Probable RNA-binding protein 23 (RBM23) in Homo sapiens [Q86U06]

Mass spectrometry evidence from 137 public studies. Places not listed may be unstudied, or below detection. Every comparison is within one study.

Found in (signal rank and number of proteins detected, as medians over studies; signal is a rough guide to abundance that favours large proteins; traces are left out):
- ACH-3P cells; no. 1300 of 2600 (1 study)
- LP-1 cells; no. 2800 of 8100 (1 study)
- medulloblastoma; no. 2800 of 7200 (1 study)
- RPE1 cells; no. 2000 of 3000 (1 study)
- OPM-2 cells; no. 3400 of 8100 (1 study)
- NCI-H660 cells; no. 3700 of 9500 (1 study)
- BT-474 cells; no. 3000 of 5800 (4 studies, 2400 to 5400)
- skeletal muscle; no. 3000 of 5100 (1 study)
- HFFF-TERT fibroblasts (Homo sapiens with human cytomegalovirus); no. 3300 of 5800 (1 study)
- SH-SY5Y cells; no. 3800 of 7900 (2 studies, 1600 to 6000)
- JJN-3 cells; no. 4100 of 8400 (1 study)
- prostate cancer cells; no. 4100 of 8400 (2 studies, 2800 to 5400)
- cultured breast cell line; no. 3800 of 6900 (1 study)
- HEK293 cells; no. 4000 of 7500 (7 studies, 2400 to 7100)
- MDA-MB-231-LM2 cells; no. 3600 of 5600 (1 study)
- A549 cells; no. 4200 of 7700 (4 studies, 3200 to 5400)
- SK-BR-3 cells; no. 3700 of 5600 (1 study)
- neutrophils; no. 3500 of 5000 (1 study)
- SUM159PT cells; no. 3700 of 5600 (1 study)
- HAP1 cells; no. 4200 of 7100 (2 studies, 3500 to 4900)
- mammary xenograft tumor (Homo sapiens with Mus musculus); no. 4500 of 8100 (1 study)
- MEL202 R625G-DEG cells; no. 4500 of 7900 (1 study)
- HMC3 cells; no. 4700 of 8100 (2 studies, 4100 to 5400)
- exocrine pancreas; no. 4400 of 6700 (1 study)
- NCI-H1975 cells; no. 4800 of 7900 (1 study)
- A2780 cells; no. 4600 of 7300 (1 study)
- K562 cells; no. 4800 of 7700 (7 studies, 3400 to 5600)
- HEK293T cells; no. 4800 of 8000 (8 studies, middle half 3700 to 5200)
- cancer cell lines; no. 4500 of 6900 (2 studies, 4400 to 4700)
- THP-1 macrophages; no. 4600 of 7100 (1 study)
- pancreatic islets; no. 4600 of 6900 (1 study)
- NCI-H2030 cells; no. 4900 of 7900 (1 study)
- KM12 cells; no. 4500 of 6700 (1 study)
- AML cells; no. 4500 of 6600 (1 study)
- NCI-H929 cells; no. 5100 of 8500 (1 study)
- hESC-derived organoids; no. 4700 of 7200 (1 study)
- Jurkat cells; no. 4900 of 7500 (5 studies, 2100 to 6000)
- D283 Med cells; no. 5500 of 9600 (1 study)
- MDA-MB-468 cells; no. 5100 of 8200 (2 studies, 3600 to 6600)
- OCI-Ly1 cells; no. 5000 of 7900 (1 study)
- MCF-7 cells; no. 4900 of 7600 (6 studies, 4300 to 5700)
- A431 cells; no. 5000 of 7900 (1 study)
- RKO cells; no. 4800 of 7000 (1 study)
- CD4+ T cells; no. 5000 of 7700 (2 studies, 4700 to 5300)
- EA.hy926 cells; no. 5100 of 7900 (2 studies, 4200 to 6000)
- LPS141 cells; no. 5200 of 8200 (1 study)
- CD34+ hematopoietic stem/progenitor cells; no. 4800 of 7000 (1 study)
- BT-20 cells; no. 5200 of 8100 (1 study)
- induced pluripotent stem cells; no. 5200 of 7900 (5 studies, 2500 to 5400)
- PC-3 cells; no. 5600 of 9000 (1 study)
- NALM-6 cells; no. 5400 of 8100 (1 study)
- A375 cells; no. 5300 of 8000 (3 studies, 4700 to 5600)
- fibroblasts; no. 5100 of 7300 (1 study)
- iPSC-derived cardiomyocytes; no. 6300 of 11000 (1 study)
- MIA PaCa-2 cells; no. 5300 of 7800 (2 studies, 4800 to 5800)
- HEK293 Flp-In cells; no. 5600 of 8400 (1 study)
- LNCaP cells; no. 5700 of 8800 (1 study)
- RC-K8 cells; no. 5500 of 7800 (1 study)
- SU.86.86 cells; no. 5500 of 7900 (1 study)
- Huh7 cells; no. 6200 of 9800 (3 studies, 4600 to 6500)
- iPSC-derived macrophages; no. 6000 of 9100 (1 study)
- SW1463 cells; no. 5800 of 8600 (1 study)
- MAST109 cells; no. 5900 of 8700 (1 study)
- T-REx-293 cells; no. 6000 of 8900 (1 study)
- COR-L24 cells; no. 5900 of 8500 (1 study)
- Mast97 cells; no. 6000 of 8700 (1 study)
- SW480 cells; no. 5900 of 8500 (1 study)
- HCT116 cells; no. 6100 of 8700 (3 studies, 3900 to 6700)
- lymphoma cell lines; no. 6300 of 9100 (1 study)
- Merkel cell carcinoma xenograft tumor (Homo sapiens with Mus musculus); no. 7400 of 11000 (1 study)

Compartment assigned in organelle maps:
- nucleus; U2OS cells, NCI-H1975 cells, NCI-H2009 cells, Flp-In 293 cells, HEK293 cells, CFBE41o- cells

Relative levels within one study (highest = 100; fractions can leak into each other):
- haematopoietic and lymphoid cancer cell lines 100, esophagus cancer cell lines 82, upper aerodigestive tract cancer cell lines 80, liver cancer cell lines 73, down to pleura cancer cell lines 33
- LCC2 cells 100, MCF7 cells 90, HCC1954 cells 76, HCC70 cells 73, down to BT-549 cells 54
- HCC1937 cells 100, MDA-MB-453 cells 94, SUM185PE cells 80, HCC1599 cells 60, down to HCC2157 cells 54

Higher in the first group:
- alpha variant SARS-CoV-2 (7 days) vs not infected — human Calu-3 lung adenocarcinoma cells — 1.3x (n=3)
- 14 days of differentiation (PBS) vs undifferentiated — human neural stem cells differentiated in culture for 14 days vs human neural stem cells in culture — 1.9x (n=3)
- embryoid bodies vs iPSCs — embryoid bodies differentiated from human hi12 iPSCs vs human hi12 induced pluripotent stem cells — 1.8x (n=3)
- doxycycline-induced EWSR1-ERG knockdown vs untreated — human EW-3 Ewing sarcoma cells with doxycycline-inducible EWSR1-ERG shRNA — 1.8x (n=3)
- doxycycline-induced EWSR1-FLI1 knockdown vs untreated — human EW-7 Ewing sarcoma cells with doxycycline-inducible EWSR1-FLI1 shRNA — 1.5x (n=3)
- invasive carcinoma vs FOXJ1-negative epithelium — laser-microdissected epithelial cells from human fallopian tube lesions and high-grade serous carcinoma — 1.6x (n=6)
- chronic heat stress 39 °C for 1 day vs 37 °C, wild type — human HEK293T cells — 1.6x (n=3)
- chronic heat stress 39 °C for 1 day vs 37 °C, Hsp90α knockout — human HEK293T cells — 2.3x (n=3)
- chronic heat stress 39 °C for 4 days vs 37 °C, Hsp90α knockout — human HEK293T cells — 1.6x (n=3)
- chronic heat stress 39 °C for 1 day vs 37 °C, Hsp90β knockout — human HEK293T cells — 2.4x (n=3)
- chronic heat stress 39 °C for 4 days vs 37 °C, Hsp90β knockout — human HEK293T cells — 1.8x (n=3)
- MG132 vs DMSO in complete medium — human HEK293T cells — 4.6x (n=4)
- MG132 vs DMSO in cysteine-free medium — human HEK293T cells — 5.7x (n=4)
- NCGC-6782 (1 µM, 24 h) vs DMSO — human HT-1080 cells — 3.3x (n=4)
- 8 uM Bortezomib (4 h) vs untreated, proliferative cells — human IMR90 lung fibroblasts — 2.3x (n=4)
- 8 uM Bortezomib (4 h) vs untreated, senescent cells — human IMR90 lung fibroblasts — 2.4x (n=4)
- day 2 vs day 0 of neuronal differentiation — H9 human embryonic stem cells differentiating into induced neurons by NGN2 induction — 1.4x (n=2)
- iPSC 201B7 vs parental dermal fibroblasts — human induced pluripotent stem cells 201B7 vs human dermal fibroblasts HDF1388 in culture — 3.6x (n=3)
- LIN28A overexpression vs empty vector — human K562 cells stably transduced with a lentiviral vector — 1.3x (n=3)
- large cell neuroendocrine carcinoma vs adenocarcinoma — early-stage non-small cell lung cancer tumours — 1.3x (n=10)
- 3 nM carfilzomib (16 h) vs DMSO — human OPM2 multiple myeloma cells — 1.6x (n=3)
- 48 h after enzymatic dissociation vs undissociated monolayer — human induced pluripotent stem cell-derived retinal pigment epithelium monolayers — 1.4x (n=3)
- 10 µM TBBPA vs DMSO (8 days) — in vitro differentiated human SGBS adipocytes — 2x (n=4)

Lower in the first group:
- A. baumannii outer membrane vesicles (100 μg/ml, 3 h) vs PBS — human A549 lung epithelial cells — 2.9x (n=5)
- osteogenic induction for 14 days vs growth medium (day 0), mock control cells — human ASC/TERT1 adipose-derived mesenchymal stem cells carrying an empty vector — 2.4x (n=3)
- covalent PIN1 inhibitor CL41 vs DMSO — cultured human cells — 1.6x (n=2)
- gefitinib-resistant HCC827/GR vs parental HCC827 — human HCC827 lung adenocarcinoma cells — quantified only in HCC827 parental (n=3)
- BI03058451 (1 µM, 24 h) vs DMSO — human HEK293 cells — 1.8x (n=3)
- cycloheximide (100 µg/ml, 24 h) vs DMSO — human HEK293 cells — 2x (n=3)
- CC-885 (1 µM, 24 h) vs DMSO — human HEK293 cells — 2x (n=3)
- narciclasine (24 h) vs DMSO — human HMC3 microglial cells — 2.3x (n=3)
- day 17 of differentiation vs day 0 — human induced pluripotent stem cells differentiated into keratinocytes in culture — 1.6x (n=5)
- day 7 of neuronal differentiation vs undifferentiated iPSCs — human KOLF2.1J iPSCs differentiated into neurons in culture — 2.3x (n=5)
- day 10 of neuronal differentiation vs undifferentiated iPSCs — human KOLF2.1J iPSCs differentiated into neurons in culture — 2.7x (n=5)
- day 14 of neuronal differentiation vs undifferentiated iPSCs — human KOLF2.1J iPSCs differentiated into neurons in culture — quantified only in day 0 (n=5)
- day 21 of neuronal differentiation vs undifferentiated iPSCs — human KOLF2.1J iPSCs differentiated into neurons in culture — quantified only in day 0 (n=5)
- day 4 of differentiation vs day 0 iPSCs — human Ff-I01 iPSCs differentiated into hepatocyte-like cells in 2D culture — 1.6x (n=2)
- ATP6V1E1 knockdown vs non-targeting control — lysosomes isolated by Lyso-IP from human K562 CRISPRi cells (total lysosomal extract) — 1.9x (n=3)
- palbociclib (7 days) vs DMSO, in serum-containing medium — human MDA-MB-231 breast cancer cells — 1.4x (n=2)
- palbociclib (7 days) vs DMSO, serum-free medium for the last 24 h — human MDA-MB-231 breast cancer cells — 1.4x (n=3)
- E14 (1 µM, 18 h) vs DMSO — human MM.1S multiple myeloma cells — 3.2x (n=4)
- RMC-7977 (168 h) vs DMSO — human PANC-1 pancreatic cancer cells — 2.1x (n=3)
- 5 uM brequinar (7 days) vs DMSO — human PaTu-8902 pancreatic cancer cells — 1.4x (n=3)
- 5 uM brequinar (24 h) vs DMSO — human PaTu-8988T pancreatic cancer cells — 2.4x (n=3)
- compound T (48 h) vs DMSO — human PC3 cells — 1.6x (n=3)
- differentiation for 10 days vs undifferentiated, wild type — human SH-SY5Y neuroblastoma cells — 1.7x (n=3)
- MVA infection (4 h) vs mock-infected (4 h) — PMA-differentiated human THP-1 macrophages — 1.8x (n=2)
- MVA infection (12 h) vs mock-infected (12 h) — PMA-differentiated human THP-1 macrophages — 2.5x (n=2)
- MVA infection with cytosine arabinoside (12 h) vs mock-infected (12 h) — PMA-differentiated human THP-1 macrophages — 2.5x (n=2)

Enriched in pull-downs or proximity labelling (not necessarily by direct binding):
- wild-type HA-N-MYC pull-down vs control pull-down — anti-HA pull-downs from human HEK293 cells — 2.1x (n=2)
- full-length RNPS1-TurboID vs NLS-TurboID control — streptavidin pull-downs of biotinylated proteins from human HEK293 Flp-In T-REx cells expressing FLAG-TurboID constructs — quantified only in RNPS1 full-length (n=4)

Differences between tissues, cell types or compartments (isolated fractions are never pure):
- nuclear fraction vs cytoplasmic fraction — Homo sapiens HEK293F cells — quantified only in nucleus input (n=4)
- nucleus vs whole cell input — human neural stem cells — 1.7x higher (n=4)
- nucleus vs cytosol — human neural stem cells — 1.8x higher (n=4)

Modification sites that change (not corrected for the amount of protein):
- S128 phosphorylation (Q86U06): hypoxia and glucose deprivation vs normoxia and glucose-replete — human 5637 bladder cancer cells — quantified only in 5637 normoxia (n=3)
- S128 phosphorylation (Q86U06): vvDD-IL2 vaccinia virus infection vs mock — human PANC-1 pancreatic carcinoma cells — 1.3x lower (n=4)
- S128 phosphorylation (Q86U06): LB-100 (4 µM, 12 h) vs untreated — human SW-480 colorectal adenocarcinoma cells — 2x lower (n=4)
- S140 phosphorylation (Q86U06): activation for 6 h vs unstimulated — human Jurkat T cells — 2x higher (n=3)
- S149 phosphorylation (Q86U06): hypoxia and glucose deprivation vs normoxia and glucose-replete — human 5637 bladder cancer cells — 2.2x lower (n=3)
- S149 phosphorylation (Q86U06): activation for 18 h vs unstimulated — human Jurkat T cells — 1.6x higher (n=3)
- S149 phosphorylation (Q86U06): cisplatin for 24 h vs untreated, V5 control cells — human OVCAR5 ovarian cancer cells — 2.3x higher (n=4)
- S149 phosphorylation (Q86U06): vvDD-IL2 vaccinia virus infection vs mock — human PANC-1 pancreatic carcinoma cells — 1.6x lower (n=4)
- S149 phosphorylation (Q86U06): DYRK1B-SFB overexpression (doxycycline, 36 h) vs DYRK1B control line — human RPE1 epithelial cells — 1.3x lower (n=2)